## Uncharacterized protein (A0A287V6Y4) in Hordeum vulgare

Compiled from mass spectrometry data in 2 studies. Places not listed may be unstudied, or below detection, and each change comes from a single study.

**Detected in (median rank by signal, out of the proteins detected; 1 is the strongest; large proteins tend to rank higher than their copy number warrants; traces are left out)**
- root tip | #140 of 3900 (1 study)
- root | #370 of 1900 (1 study)
- shoot | #360 of 1800 (1 study)

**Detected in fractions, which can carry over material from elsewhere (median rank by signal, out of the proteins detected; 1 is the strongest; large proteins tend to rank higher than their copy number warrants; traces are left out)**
- root tip, chromosome-depleted fraction | #630 of 4200 (1 study)
- root tip, chromosomes | #830 of 3400 (1 study)